== Vitis vinifera RNA helicase (VIT_09s0002g06660) ==

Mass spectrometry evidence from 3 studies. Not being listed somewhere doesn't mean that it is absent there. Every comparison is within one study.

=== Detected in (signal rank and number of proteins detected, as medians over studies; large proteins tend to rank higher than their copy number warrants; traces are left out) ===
- young leaf — rank 840 of 2400 (1 study)
- young leaf (Vitis vinifera with Grapevine red blotch virus) — rank 860 of 2400 (1 study)
- leaf (Vitis vinifera with Grapevine red blotch virus) — rank 1100 of 3000 (1 study)
- berry skin — rank 650 of 1000 (1 study)
- leaf — rank 1100 of 2900 (1 study)
- berry mesocarp — rank 830 of 1400 (1 study)
- leaf petiole — rank 2000 of 3900 (1 study)
- leaf petiole (Vitis vinifera with Grapevine red blotch virus) — rank 2100 of 4000 (1 study)

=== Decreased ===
- veraison vs pre-veraison, in berry mesocarp of Niagara Rosada grapevine: 5.9× (n=3)